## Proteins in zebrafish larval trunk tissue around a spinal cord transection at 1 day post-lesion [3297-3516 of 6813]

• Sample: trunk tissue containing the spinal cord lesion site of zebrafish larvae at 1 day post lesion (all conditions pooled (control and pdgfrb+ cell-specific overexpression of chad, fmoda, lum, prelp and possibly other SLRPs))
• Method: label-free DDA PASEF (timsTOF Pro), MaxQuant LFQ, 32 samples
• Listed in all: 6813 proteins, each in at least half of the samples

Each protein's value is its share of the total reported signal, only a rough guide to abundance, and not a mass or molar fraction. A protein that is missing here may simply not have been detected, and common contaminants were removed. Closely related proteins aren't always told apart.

cacng6b (Calcium channel, voltage-dependent, gamma subunit 6b): 31 ppm; mapk14a (Mitogen-activated protein kinase 14A): 31 ppm; si:dkey-156n14.5 (Si:dkey-156n14.5): 31 ppm; itga1 (Integrin, alpha 1): 31 ppm; cfhl4 (Complement factor H-like 4): 31 ppm; fastkd3 (FAST kinase domains 3): 31 ppm; cab39 (Calcium-binding protein 39): 31 ppm; mfn1b (Mitofusin 1b): 31 ppm; si:ch211-201h21.5 (Si:ch211-201h21.5): 31 ppm; pfkpa (ATP-dependent 6-phosphofructokinase): 31 ppm; nagk (GlcNAc kinase): 31 ppm; rbm19 (RNA-binding motif protein 19): 30 ppm; ap2s1 (AP complex subunit sigma): 30 ppm; nup43 (Nucleoporin 43): 30 ppm; mogs (Mannosyl-oligosaccharide glucosidase): 30 ppm; ass1 (Argininosuccinate synthase): 30 ppm.
fech (Ferrochelatase): 30 ppm; wdr3 (WD repeat domain 3): 30 ppm; mcmbp (Mini-chromosome maintenance complex-binding protein): 30 ppm; pdlim4 (PDZ and LIM domain 4): 30 ppm; tmx4 (Thioredoxin-related transmembrane protein 4): 30 ppm; brcc3 (Lys-63-specific deubiquitinase): 30 ppm; dicer1 (Endoribonuclease Dicer): 30 ppm; clptm1 (Putative lipid scramblase CLPTM1): 30 ppm; ppm1aa (Protein-serine/threonine phosphatase): 30 ppm; git2b (G protein-coupled receptor kinase-interacting ArfGAP 2b): 30 ppm; si:dkey-21e2.16 (Si:dkey-21e2.16): 30 ppm; ahr2 (Aryl hydrocarbon receptor 2): 30 ppm; atp2a2a (Calcium-transporting ATPase): 30 ppm; pip4k2aa (Phosphatidylinositol-5-phosphate 4-kinase, type II, alpha a): 30 ppm; si:ch1073-15f12.3 (Si:ch1073-15f12.3): 30 ppm; ptges3l (Si:ch211-131k2.3): 30 ppm.
oplah (5-oxoprolinase, ATP-hydrolysing): 30 ppm; CH73-131E21.2 (LUC7 domain-containing protein): 30 ppm; diablob (Diablo homolog, mitochondrial): 30 ppm; sap30bp (SAP30-binding protein): 30 ppm; mmp2 (72 kDa gelatinase): 30 ppm; atpaf1 (ATP synthase mitochondrial F1 complex assembly factor 1): 30 ppm; akap13 (A-kinase-anchoring protein 13): 30 ppm; ptpn23a (Protein tyrosine phosphatase, non-receptor type 23, a): 30 ppm; fkbp14 (Peptidylprolyl isomerase): 30 ppm; irf2bpl (Interferon regulatory factor 2-binding protein-like): 30 ppm; slc27a1a (Solute carrier family 27 member 1a): 30 ppm; cog7 (Component of oligomeric Golgi complex 7): 30 ppm; mcfd2 (Mcfd2 protein): 30 ppm; hypk (Huntingtin-interacting protein K): 30 ppm; dlg1l (Discs large homolog 1-like protein): 30 ppm; ube2g1b (Ube2g1 protein): 30 ppm.
polr1a (DNA-directed RNA polymerase subunit): 30 ppm; prpf38a (Pre-mRNA-splicing factor 38A): 30 ppm; cd99 (CD99 molecule): 30 ppm; si:ch211-212c13.8 (Si:ch211-212c13.8): 30 ppm; slka (Non-specific serine/threonine protein kinase): 30 ppm; gnao1b (Guanine nucleotide-binding protein (G protein), alpha-activating activity polypeptide O, b): 30 ppm; ecm2 (Extracellular matrix protein 2, female organ and adipocyte-specific): 30 ppm; snx9a (Sorting nexin): 30 ppm; tkfc (ATP-dependent dihydroxyacetone kinase): 30 ppm; exoc4 (Exocyst complex component Sec8): 30 ppm; gldc (Glycine dehydrogenase (aminomethyl-transferring)): 30 ppm; hmbsb (Hydroxymethylbilane synthase): 30 ppm; abcb4 (ATP-binding cassette, sub-family B (MDR/TAP), member 4): 30 ppm; spint1b (Serine peptidase inhibitor, Kunitz type 1 b): 30 ppm; LOC100331248 (RAB3A-interacting protein (rabin3)-like 1): 30 ppm; pigq (Phosphatidylinositol glycan anchor biosynthesis, class Q): 30 ppm.
pin4 (Peptidyl-prolyl cis-trans isomerase NIMA-interacting 4): 30 ppm; syt2a (Synaptotagmin): 30 ppm; vps26b (Vacuolar protein sorting-associated protein 26B): 30 ppm; mrc2 (Mannose receptor, C type 2): 30 ppm; apom (Apolipoprotein M): 30 ppm; ptpn1 (Protein-tyrosine-phosphatase): 30 ppm; sdhc (Succinate dehydrogenase cytochrome b560 subunit, mitochondrial): 30 ppm; zak (Sterile alpha motif and leucine zipper containing kinase AZK): 30 ppm; rufy3 (RUN and FYVE domain-containing 3): 30 ppm; ubl7b (Ubiquitin-like 7): 30 ppm; mrpl11 (60S ribosomal protein L12): 29 ppm; abcc9 (ATP-binding cassette, sub-family C (CFTR/MRP), member 9): 29 ppm; hmbsa (Hydroxymethylbilane synthase): 29 ppm; ube2g1a (Ubiquitin-conjugating enzyme E2G 1a (UBC7 homolog, yeast)): 29 ppm; sec24d (SEC24 homolog D, COPII coat complex component): 29 ppm; rapsn (Rapsyn protein): 29 ppm.
myd88 (Myeloid differentiation primary response protein MyD88): 29 ppm; rbm4.1 (RNA-binding protein 4.1): 29 ppm; rabggta (Geranylgeranyl transferase type-2 subunit alpha): 29 ppm; seh1l (Nucleoporin SEH1): 29 ppm; gsk3b (Glycogen synthase kinase-3 beta): 29 ppm; nadk2 (NAD kinase 2, mitochondrial): 29 ppm; coq8b (Atypical kinase COQ8B, mitochondrial): 29 ppm; babam2 (BRISC and BRCA1-A complex member 2): 29 ppm; klc4 (Kinesin light chain): 29 ppm; si:ch73-74h11.1 (Desmoglein-2.1-like isoform X1): 29 ppm; ppm1f (Protein phosphatase, Mg2+/Mn2+-dependent, 1F): 29 ppm; atp1a3b (Sodium/potassium-transporting ATPase subunit alpha): 29 ppm; tmed3 (Transmembrane emp24 protein transport domain containing 3): 29 ppm; ppil1 (Peptidyl-prolyl cis-trans isomerase): 29 ppm; wdr18 (WD repeat-containing protein 18): 29 ppm; rangap1b (Ran GTPase-activating protein 1b): 29 ppm.
hspb2 (Heat shock protein, alpha-crystallin-related, b2): 29 ppm; si:ch211-199o1.2 (Heat shock protein family A (Hsp70) member 1B): 29 ppm; colgalt1 (Collagen beta(1-O)galactosyltransferase 1): 29 ppm; pbldp (Phenazine biosynthesis-like protein domain containing pseudogene): 29 ppm; kank2 (KN motif and ankyrin repeat domain-containing protein 2): 29 ppm; eif2b4 (Eukaryotic translation initiation factor 2B, subunit 4 delta): 29 ppm; iah1 (Isoamyl acetate-hydrolyzing esterase 1 homolog): 29 ppm; im:7138190 (Uncharacterized protein LOC550588): 29 ppm; lsm12b (Protein LSM12 homolog B): 29 ppm; aspscr1 (ASPSCR1 tether for SLC2A4, UBX domain-containing): 29 ppm; bcap29 (Endoplasmic reticulum transmembrane protein): 29 ppm; jmjd6 (Bifunctional arginine demethylase and lysyl-hydroxylase JMJD6): 29 ppm; srsf6b (Serine and arginine-rich-splicing factor 6b): 29 ppm; rbms1a (RNA-binding motif, single stranded-interacting protein 1a): 29 ppm; cpsf3l (Integrator complex subunit 11): 29 ppm; smndc1 (Survival of motor neuron-related-splicing factor 30): 29 ppm.
cygb1 (Cytoglobin-1): 29 ppm; bptf (Bromodomain PHD finger transcription factor): 29 ppm; prkaa1 (Acetyl-CoA carboxylase kinase): 29 ppm; cdk1 (Cell division control protein 2): 29 ppm; cmss1 (Protein CMSS1): 29 ppm; si:dkey-4e7.3 (Si:dkey-4e7.3): 29 ppm; lonp2 (Lon protease homolog 2, peroxisomal): 29 ppm; bcap31 (Endoplasmic reticulum transmembrane protein): 29 ppm; gopc (Golgi-associated PDZ and coiled-coil motif-containing): 29 ppm; prkag1 (Protein kinase, AMP-activated, gamma 1 non-catalytic subunit): 29 ppm; spg7 (AAA domain-containing protein): 29 ppm; rab3gap2 (RAB3 GTPase-activating protein subunit 2 (non-catalytic)): 29 ppm; vps16 (Vacuolar protein sorting-associated protein 16 homolog): 29 ppm; il16 (Interleukin 16): 29 ppm; ttc4 (Tetratricopeptide repeat domain 4): 29 ppm; polr1d (DNA-directed RNA polymerases I and III subunit RPAC2): 29 ppm.
ssu72 (RNA polymerase II subunit A C-terminal domain phosphatase SSU72): 29 ppm; LOC100535615 (TOM1-like protein 2): 29 ppm; si:ch211-188p14.4: 29 ppm; fgl1 (Fibrinogen C-terminal domain-containing protein): 29 ppm; hddc3 (Guanosine-3',5'-bis(diphosphate) 3'-pyrophosphohydrolase MESH1): 29 ppm; zmpste24 (CAAX prenyl protease): 29 ppm; rpf2 (Ribosome production factor 2 homolog): 29 ppm; si:ch211-137a8.4 (Enolase-phosphatase E1): 29 ppm; ubl4a (Ubiquitin-like protein 4A): 29 ppm; srsf3a (Serine and arginine-rich-splicing factor 3a): 29 ppm; pam16 (Mitochondrial import inner membrane translocase subunit tim16): 29 ppm; pi4k2a (Phosphatidylinositol 4-kinase type 2-alpha): 28 ppm; si:rp71-61h23.4 (Perilipin): 28 ppm; wwp2 (E3 ubiquitin-protein ligase): 28 ppm; dnajc3b (DnaJ (Hsp40) homolog, subfamily C, member 3b): 28 ppm; pold1 (DNA polymerase): 28 ppm.
egfl6 (EGF-like-domain, multiple 6): 28 ppm; hpcal1 (Hippocalcin-like 1): 28 ppm; slc4a4a (Anion exchange protein): 28 ppm; ap3m1 (AP-3 complex subunit mu-1): 28 ppm; osbpl11 (Oxysterol-binding protein): 28 ppm; nfkb1 (Nuclear factor of kappa light polypeptide gene enhancer in B-cells 1): 28 ppm; cherp (Calcium homeostasis endoplasmic reticulum protein): 28 ppm; s100t (S100 calcium-binding protein T): 28 ppm; mprip (Myosin phosphatase Rho-interacting protein): 28 ppm; dhrs11a (Dehydrogenase/reductase (SDR family) member 11a): 28 ppm; smarcd1 (SWI/SNF-related, matrix-associated, actin-dependent regulator of chromatin, subfamily d, member 1): 28 ppm; adhfe1 (Alcohol dehydrogenase iron-containing protein 1): 28 ppm; trnt1 (CCA tRNA nucleotidyltransferase 1, mitochondrial): 28 ppm; si:ch211-199i15.5 (Si:ch211-199i15.5): 28 ppm; rmnd5b (Required for meiotic nuclear division 5 homolog B): 28 ppm; aqp4 (Aquaporin-4): 28 ppm.
mtmr2 (Phosphatidylinositol-3,5-bisphosphate 3-phosphatase MTMR2): 28 ppm; arl6ip5a (PRA1 family protein): 28 ppm; trabd (TraB domain-containing): 28 ppm; lsm14aa (LSM14 homolog A (SCD6, S. cerevisiae)): 28 ppm; ptpn23b (Protein tyrosine phosphatase, non-receptor type 23, b): 28 ppm; ergic3 (Endoplasmic reticulum-Golgi intermediate compartment protein 3): 28 ppm; stx16 (Syntaxin 16): 28 ppm; srpk1a (SRSF protein kinase 1a): 28 ppm; sympk (Symplekin): 28 ppm; mrpl3 (Mitochondrial ribosomal protein L3): 28 ppm; dpp7 (Dipeptidyl-peptidase 7): 28 ppm; actn2b (Actinin, alpha 2b): 28 ppm; rnf123 (Ring finger protein 123): 28 ppm; decr2 (Peroxisomal 2,4-dienoyl-CoA reductase [(3E)-enoyl-CoA-producing]): 28 ppm; aldh5a1 (Succinate-semialdehyde dehydrogenase): 28 ppm; cluh (Clustered mitochondria protein homolog): 28 ppm.
fkbp7 (Peptidylprolyl isomerase): 28 ppm; ctsz (Cathepsin X): 28 ppm; ano10 (Anoctamin-10): 28 ppm; atp6v1c1b (V-type proton ATPase subunit C 1-B): 28 ppm; mxf (Myxovirus (influenza virus) resistance F): 28 ppm; si:dkey-32e23.4 (Si:dkey-32e23.4): 28 ppm; atg7 (Ubiquitin-like modifier-activating enzyme ATG7): 28 ppm; frmd5a (FERM domain-containing protein 5): 28 ppm; dapk3 (Death-associated protein kinase 3): 28 ppm; lnpep (Aminopeptidase): 28 ppm; sdf2l1 (Stromal cell-derived factor 2-like 1): 28 ppm; dpep1 (Dipeptidase): 28 ppm; zgc:101569 (Zgc:101569): 28 ppm; qsox1 (Sulfhydryl oxidase): 28 ppm; lrsam1 (Leucine-rich repeat and sterile alpha motif-containing 1): 28 ppm; jph1a (Junctophilin): 28 ppm.
mllt4a (Afadin, adherens junction formation factor a): 28 ppm; crp2 (Pentaxin): 28 ppm; eif1axa (Eukaryotic translation initiation factor 4C): 28 ppm; zgc:174895 (adenine phosphoribosyltransferase): 28 ppm; riok2 (Non-specific serine/threonine protein kinase): 28 ppm; farp1 (FERM, RhoGEF (ARHGEF) and pleckstrin domain protein 1 (chondrocyte-derived)): 28 ppm; dock6 (Dedicator of cytokinesis 6): 28 ppm; wfs1a (Wolfram syndrome 1a (wolframin)): 28 ppm; mapk14b (Mitogen-activated protein kinase 14B): 28 ppm; ppm1ba (Protein-serine/threonine phosphatase): 28 ppm; hip1rb (Huntingtin-interacting protein 1-related b): 28 ppm; zgc:162634: 28 ppm; xpot (Exportin-T): 28 ppm; sept4b (Septin): 28 ppm; hck (Tyrosine-protein kinase): 28 ppm; abcb6a (ATP-binding cassette, sub-family B (MDR/TAP), member 6a): 28 ppm.
top2a (DNA topoisomerase 2): 28 ppm; dr1 (Down-regulator of transcription 1): 28 ppm; mrpl27 (Mitochondrial ribosomal protein L27): 28 ppm; xrcc6 (ATP-dependent DNA helicase 2 subunit 1): 27 ppm; nsdhl (NAD(P)-dependent steroid dehydrogenase-like): 27 ppm; ik (IK cytokine): 27 ppm; Selenom (Selenoprotein M): 27 ppm; ppan (Peter pan homolog): 27 ppm; eps8l1 (Eps8-like 1a): 27 ppm; ldhd (Probable D-lactate dehydrogenase, mitochondrial): 27 ppm; kif3a (Kinesin-like protein): 27 ppm; bola1 (BolA family member 1): 27 ppm.